## Amuc_0175 (PDZ/DHR/GLGF domain protein), Akkermansia muciniphila

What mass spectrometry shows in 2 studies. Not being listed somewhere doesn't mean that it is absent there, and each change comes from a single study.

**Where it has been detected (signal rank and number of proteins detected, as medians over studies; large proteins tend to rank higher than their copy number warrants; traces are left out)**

cultured cells — #710 of 1500 (1 study)

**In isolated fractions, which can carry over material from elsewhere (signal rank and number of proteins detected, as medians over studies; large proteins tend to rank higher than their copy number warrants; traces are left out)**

cultured cells, extracellular vesicles — #110 of 1200 (1 study)
cultured cells, EV-free supernatant — #190 of 1000 (1 study)